== Gallus gallus RNA binding motif protein 34 (A0A1D5NUA6) ==

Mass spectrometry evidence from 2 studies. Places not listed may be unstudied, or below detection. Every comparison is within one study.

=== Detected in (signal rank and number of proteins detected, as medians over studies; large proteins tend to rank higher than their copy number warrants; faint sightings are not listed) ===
chondrogenic micromass culture [rank 3300 of 5900 (1 study)]
midbrain [rank 3200 of 5800 (1 study)]

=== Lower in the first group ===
day 15 vs day 1 of chondrogenic culture — chondrogenic micromass cultures from chicken embryonic limb bud chondroprogenitor cells — 4.1× (n=3)
day 6 vs day 1 of chondrogenic culture — chondrogenic micromass cultures from chicken embryonic limb bud chondroprogenitor cells — 3× (n=3)